# Stk32c (Serine/threonine-protein kinase 32C), Rattus norvegicus [D4A3D9]

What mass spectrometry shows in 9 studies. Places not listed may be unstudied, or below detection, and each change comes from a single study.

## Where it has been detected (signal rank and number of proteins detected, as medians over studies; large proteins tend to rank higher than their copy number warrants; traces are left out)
  INS-1E cells; #1800 of 10000 (1 study)
  frontal cortex; #1900 of 6700 (1 study)
  medial amygdala; #1900 of 4500 (1 study)
  neocortex; #1800 of 3300 (1 study)
  medial prefrontal cortex; #2500 of 4500 (1 study)
  hippocampus; #3400 of 8500 (2 studies, 3300 to 3500)
  neurointermediate lobe of pituitary; #3500 of 7400 (2 studies, 3300 to 3700)

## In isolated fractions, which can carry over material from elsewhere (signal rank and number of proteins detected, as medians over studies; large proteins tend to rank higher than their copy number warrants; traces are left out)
  INS-1E cells, cytoplasm; #720 of 6800 (1 study)

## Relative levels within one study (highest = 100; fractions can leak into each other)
  fractions of INS-1E cells: cytoplasm 100, whole 24, membranes 2, nucleus 1

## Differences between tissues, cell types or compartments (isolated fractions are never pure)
  cytoplasm vs total lysate [Rattus norvegicus INS-1E cells]: 3.1× higher (n=3)
  membrane fraction vs total lysate [Rattus norvegicus INS-1E cells]: 17× lower (n=3)
  nucleus vs total lysate [Rattus norvegicus INS-1E cells]: 17× lower (n=3)